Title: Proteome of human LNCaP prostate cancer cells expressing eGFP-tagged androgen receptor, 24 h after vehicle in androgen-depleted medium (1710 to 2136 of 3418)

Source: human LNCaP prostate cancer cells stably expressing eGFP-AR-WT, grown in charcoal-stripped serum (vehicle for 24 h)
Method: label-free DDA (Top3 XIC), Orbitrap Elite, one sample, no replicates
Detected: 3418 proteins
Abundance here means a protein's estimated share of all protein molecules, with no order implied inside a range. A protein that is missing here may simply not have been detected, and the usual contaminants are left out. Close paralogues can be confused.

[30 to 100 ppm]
AAAS [Q9NRG9]; AACS [Q86V21]; ABCF3 [Q9NUQ8]; ABHD11 [Q8NFV4]; ACOT7 [O00154]; ACTR10 [Q9NZ32]; ADPGK [Q9BRR6]; ADPRS [Q9NX46]; ADSL [P30566]; ADSS2 [P30520]; AGFG1 [P52594]; AGTRAP [Q6RW13]; AIP [O00170]; AKR7A2 [O43488]; ALDH16A1 [Q8IZ83]; AMACR [Q9UHK6]; ANKRD17 [O75179]; ANP32E [Q9BTT0]; AP3D1 [O14617]; APOO [Q9BUR5]; ARF6 [P62330]; ARFGEF3 [Q5TH69]; ARIH1 [Q9Y4X5]; ARL2 [P36404]; ARPC5L [Q9BPX5].
ASMTL [O95671]; ATG3 [Q9NT62]; ATP5ME [P56385]; ATP5PF [P18859]; ATP6V0D1 [P61421]; ATP6V1D [Q9Y5K8]; ATP6V1G1 [O75348]; ATPAF1 [Q5TC12]; ATPAF2 [Q8N5M1]; ATXN2 [Q99700]; BAIAP2 [Q9UQB8]; BAIAP2L1 [Q9UHR4]; BCKDHB [P21953]; BPHL [Q86WA6]; BRD3 [Q15059]; BRI3BP [Q8WY22]; BTAF1 [O14981]; C11orf54 [Q9H0W9]; C8orf82 [Q6P1X6]; CAB39L [Q9H9S4]; CAP2 [P40123]; CCDC6 [Q16204]; CDK11A [Q9UQ88]; CDK5 [Q00535]; CDKN2AIP [Q9NXV6].
CEBPZ [Q03701]; CERS2 [Q96G23]; CFAP298 [P57076]; CHAMP1 [Q96JM3]; CHLSN [Q9BRJ6]; CHMP4B [Q9H444]; CIAPIN1 [Q6FI81]; CISD3 [P0C7P0]; CLASP1 [Q7Z460]; CLASP2 [O75122]; CNPY3 [Q9BT09]; COA7 [Q96BR5]; COPS7A [Q9UBW8]; CORO1C [Q9ULV4]; CPSF2 [Q9P2I0]; CRAT [P43155]; CREB1 [P16220]; CRELD1 [Q96HD1]; CRELD2 [Q6UXH1]; CRK [P46108]; CRKL [P46109]; CRYL1 [Q9Y2S2]; CSNK1A1 [P48729]; CSTF3 [Q12996]; CTSA [P10619].
CUL2 [Q13617]; CUL3 [Q13618]; CUL4A [Q13619]; CUL5 [Q93034]; CUTA [O60888]; CYFIP1 [Q7L576]; CYP51A1 [Q16850]; DAD1 [P61803]; DCAF7 [P61962]; DCPS [Q96C86]; DDAH2 [O95865]; DDI2 [Q5TDH0]; DHFR [P00374]; DHPS [P49366]; DHRS1 [Q96LJ7]; DIABLO [Q9NR28]; DNAJC11 [Q9NVH1]; DNAJC5 [Q9H3Z4]; DNMT1 [P26358]; DNPEP [Q9ULA0]; DUS3L [Q96G46]; DYNLL1 [P63167]; EARS2 [Q5JPH6]; ECHDC3 [Q96DC8]; EDF1 [O60869].
EEF1E1 [O43324]; EIF2B1 [Q14232]; EIF2B3 [Q9NR50]; EIF2B4 [Q9UI10]; EIF4A2 [Q14240]; ELOVL1 [Q9BW60]; EPS15 [P42566]; ERAL1 [O75616]; ERMP1 [Q7Z2K6]; EXOSC10 [Q01780]; EXOSC2 [Q13868]; EXOSC3 [Q9NQT5]; EXOSC4 [Q9NPD3]; EXOSC8 [Q96B26]; EXOSC9 [Q06265]; F11R [Q9Y624]; FAH [P16930]; FAHD1 [Q6P587]; FAM114A1 [Q8IWE2]; FAM98A [Q8NCA5]; FN1 [P02751]; FOXA1 [P55317]; FTH1 [P02794]; FTO [Q9C0B1]; GAK [O14976].
GALK1 [P51570]; GALNT1 [Q10472]; GALNT7 [Q86SF2]; GAMT [Q14353]; GAPVD1 [Q14C86]; GATAD2A [Q86YP4]; GBE1 [Q04446]; GCC2 [Q8IWJ2]; GIGYF2 [Q6Y7W6]; GLA [P06280]; GLIPR2 [Q9H4G4]; GLS [O94925]; GLYATL1 [Q969I3]; GNPDA1 [P46926]; GOLIM4 [O00461]; GOLM2 [Q6P4E1]; GORASP2 [Q9H8Y8]; GSTK1 [Q9Y2Q3]; GTF2F1 [P35269]; GUK1 [Q16774]; GUSB [P08236]; GYS1 [P13807]; H1-10 [Q92522]; HBS1L [Q9Y450]; HCCS [P53701].
HDAC1 [Q13547]; HMGB3 [O15347]; HMGCL [P35914]; HMGN1 [P05114]; HOGA1 [Q86XE5]; HPRT1 [P00492]; HSP90AB4P [Q58FF6]; HSPA1L [P34931]; HTATSF1 [O43719]; IDH3G [P51553]; IDI1 [Q13907]; IK [Q13123]; ILVBL [A1L0T0]; IPO9 [Q96P70]; IRF2BPL [Q9H1B7]; IRGQ [Q8WZA9]; ISCA2 [Q86U28]; ISG15 [P05161]; IST1 [P53990]; KGD4 [P82909]; KIF4A [O95239]; KPNA1 [P52294]; KRI1 [Q8N9T8]; KRR1 [Q13601]; L2HGDH [Q9H9P8].
LACTB [P83111]; LAMTOR2 [Q9Y2Q5]; LARP4B [Q92615]; LARP7 [Q4G0J3]; LEMD3 [Q9Y2U8]; LNPEP [Q9UIQ6]; LSM14A [Q8ND56]; LSM14B [Q9BX40]; LSM3 [P62310]; LSM4 [Q9Y4Z0]; LSM6 [P62312]; LSM7 [Q9UK45]; LSM8 [O95777]; LYRM7 [Q5U5X0]; MANBA [O00462]; MAP2K1 [Q02750]; MAP2K2 [P36507]; MARS2 [Q96GW9]; MAT2B [Q9NZL9]; MBLAC2 [Q68D91]; MECP2 [P51608]; MFN2 [O95140]; MICU2 [Q8IYU8]; MLF2 [Q15773]; MOV10 [Q9HCE1].
MPRIP [Q6WCQ1]; MPST [P25325]; MRE11 [P49959]; MRPL1 [Q9BYD6]; MRPL11 [Q9Y3B7]; MRPL15 [Q9P015]; MRPL16 [Q9NX20]; MRPL22 [Q9NWU5]; MRPL3 [P09001]; MRPL38 [Q96DV4]; MRPL39 [Q9NYK5]; MRPL40 [Q9NQ50]; MRPL43 [Q8N983]; MRPL45 [Q9BRJ2]; MRPL47 [Q9HD33]; MRPL54 [Q6P161]; MRPL58 [Q14197]; MRPS18A [Q9NVS2]; MRPS2 [Q9Y399]; MRPS25 [P82663]; MRPS26 [Q9BYN8]; MRPS27 [Q92552]; MRPS30 [Q9NP92]; MRPS5 [P82675]; MTHFD1L [Q6UB35].
MTHFD2 [P13995]; MTHFS [P49914]; MTPAP [Q9NVV4]; MYG1 [Q9HB07]; NAGLU [P54802]; NARS2 [Q96I59]; NCAPD2 [Q15021]; NCAPH [Q15003]; NCBP2 [P52298]; NDUFA13 [Q9P0J0]; NDUFA8 [P51970]; NDUFA9 [Q16795]; NDUFAF3 [Q9BU61]; NDUFB10 [O96000]; NDUFB3 [O43676]; NDUFS4 [O43181]; NFS1 [Q9Y697]; NHLRC2 [Q8NBF2]; NIP7 [Q9Y221]; NLE1 [Q9NVX2]; NOL11 [Q9H8H0]; NRAS [P01111]; NRDC [O43847]; NRP1 [O14786]; NSA2 [O95478].
NT5DC2 [Q9H857]; NUDT21 [O43809]; NUP37 [Q8NFH4]; NUP50 [Q9UKX7]; NUP58 [Q9BVL2]; NUP85 [Q9BW27]; NUP88 [Q99567]; OS9 [Q13438]; OSBPL8 [Q9BZF1]; OSGEP [Q9NPF4]; OXSM [Q9NWU1]; PACS1 [Q6VY07]; PAF1 [Q8N7H5]; PAPOLA [P51003]; PAPSS1 [O43252]; PDCD5 [O14737]; PDCL3 [Q9H2J4]; PDS5A [Q29RF7]; PDXK [O00764]; PEF1 [Q9UBV8]; PELO [Q9BRX2]; PEX19 [P40855]; PGM3 [O95394]; PGP [A6NDG6]; PGRMC1 [O00264].
PHF6 [Q8IWS0]; PI4K2A [Q9BTU6]; PICALM [Q13492]; PIGT [Q969N2]; PIN1 [Q13526]; PIN4 [Q9Y237]; PIR [O00625]; PITPNA [Q00169]; PITPNB [P48739]; PKN2 [Q16513]; PLBD2 [Q8NHP8]; PLPP1 [O14494]; PLRG1 [O43660]; PLS3 [P13797]; PMM2 [O15305]; POGZ [Q7Z3K3]; POLR1A [O95602]; POLR2H [P52434]; POP1 [Q99575]; PPAT [Q06203]; PPCS [Q9HAB8]; PPFIA1 [Q13136]; PPOX [P50336]; PPP1CC [P36873]; PPP1R14B [Q96C90].
PPP1R2 [P41236]; PREB [Q9HCU5]; PRKAR1A [P10644]; PRKCD [Q05655]; PRKRA [O75569]; PRRC2B [Q5JSZ5]; PSME2 [Q9UL46]; PSMG1 [O95456]; PTPN6 [P29350]; PTPRF [P10586]; PURB [Q96QR8]; PWP2 [Q15269]; QDPR [P09417]; RAB13 [P51153]; RAB21 [Q9UL25]; RAE1 [P78406]; RAI14 [Q9P0K7]; RAP1A [P62834]; RBM15 [Q96T37]; RBM17 [Q96I25]; REXO2 [Q9Y3B8]; RFC1 [P35251]; RHOC [P08134]; RHOT2 [Q8IXI1]; RMDN1 [Q96DB5].
RNPS1 [Q15287]; ROCK1 [Q13464]; RPRD2 [Q5VT52]; RPS15 [P62841]; RRP8 [O43159]; RTCA [O00442]; RTF2 [Q9BY42]; RTN3 [O95197]; RTN4IP1 [Q8WWV3]; RTRAF [Q9Y224]; SAP18 [O00422]; SAR1A [Q9NR31]; SCAF11 [Q99590]; SCAMP4 [Q969E2]; SCCPDH [Q8NBX0]; SCO2 [O43819]; SCPEP1 [Q9HB40]; SDAD1 [Q9NVU7]; SEC24A [O95486]; SEC24B [O95487]; SEH1L [Q96EE3]; SF3B4 [Q15427]; SFXN2 [Q96NB2]; SIN3A [Q96ST3]; SLC12A7 [Q9Y666].
SLC25A20 [O43772]; SLC35B2 [Q8TB61]; SMARCC1 [Q92922]; SMN1 [Q16637]; SMPDL3B [Q92485]; SNAP23 [O00161]; SNRPC [P09234]; SNRPD1 [P62314]; SNRPE [P62304]; SNX27 [Q96L92]; SPATA20 [Q8TB22]; SPCS2 [Q15005]; SPINT2 [O43291]; SPTLC1 [O15269]; SRP19 [P09132]; SRSF10 [O75494]; SRXN1 [Q9BYN0]; STAG2 [Q8N3U4]; STK26 [Q9P289]; STK3 [Q13188]; STUB1 [Q9UNE7]; STX12 [Q86Y82]; SUGT1 [Q9Y2Z0]; SULT1A1 [P50225]; SUN1 [O94901].
SUPV3L1 [Q8IYB8]; TANC1 [Q9C0D5]; TAOK3 [Q9H2K8]; TARS2 [Q9BW92]; TBCD [Q9BTW9]; TCEAL3 [Q969E4]; THOC5 [Q13769]; TIMM23B [Q5SRD1]; TM9SF1 [O15321]; TM9SF2 [Q99805]; TMED1 [Q13445]; TMEM126A [Q9H061]; TMEM192 [Q8IY95]; TMEM30A [Q9NV96]; TMT1A [Q9H8H3]; TOM1L2 [Q6ZVM7]; TOP2A [P11388]; TRA2A [Q13595]; TRNT1 [Q96Q11]; TSG101 [Q99816]; TSN [Q15631]; TSPAN13 [O95857]; TUBB3 [Q13509]; TUBB4A [P04350]; TXN2 [Q99757].
TXNL4A [P83876]; UBE2Z [Q9H832]; UBE3A [Q05086]; UBE3C [Q15386]; UBE4A [Q14139]; UBFD1 [O14562]; UBXN1 [Q04323]; UBXN4 [Q92575]; UCHL5 [Q9Y5K5]; UFD1 [Q92890]; UFM1 [P61960]; UGP2 [Q16851]; UIMC1 [Q96RL1]; UQCRB [P14927]; UROD [P06132]; UTP15 [Q8TED0]; VAMP7 [P51809]; VPS26B [Q4G0F5]; WBP2 [Q969T9]; WDR18 [Q9BV38]; WDR5 [P61964]; WDR82 [Q6UXN9]; XPNPEP3 [Q9NQH7]; ZC3H14 [Q6PJT7]; ZNF622 [Q969S3].
ZNF638 [Q14966]; ZYX [Q15942].